LPE O-16:0

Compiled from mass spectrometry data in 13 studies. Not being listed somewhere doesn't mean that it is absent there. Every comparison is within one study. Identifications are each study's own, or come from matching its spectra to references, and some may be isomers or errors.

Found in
left ventricle (Homo sapiens)  2 studies
skeletal muscle (Danio rerio)  1 study
whole body (Haemonchus contortus)  1 study
visceral adipose tissue (Homo sapiens)  1 study
brain organoids (Homo sapiens)  1 study
A549 cells (Homo sapiens)  1 study
A549 cells (Homo sapiens with Rickettsia parkeri)  1 study
MIA PaCa-2 cells (Homo sapiens)  1 study
frontal cortex (Homo sapiens)  1 study
adrenal gland (Mus musculus)  1 study
testis (Mus musculus)  1 study
bone marrow-derived macrophages (Mus musculus)  1 study
CD8+ T cells (Mus musculus)  1 study
optic tectum (Xenopus laevis)  1 study

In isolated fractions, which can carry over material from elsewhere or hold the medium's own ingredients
frontal cortex, extracellular vesicles (Homo sapiens)  1 study

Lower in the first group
LPS plus IFNγ vs untreated, in bone marrow-derived macrophages from mice: 3.9-fold (n=4)
G6pd knockout vs G6pd control, in activated splenic naive CD8+ T cells from male C57BL/6J mice, cultured with anti-CD3, anti-CD28 and IL-2 for 24 h: 1.7-fold (n=3)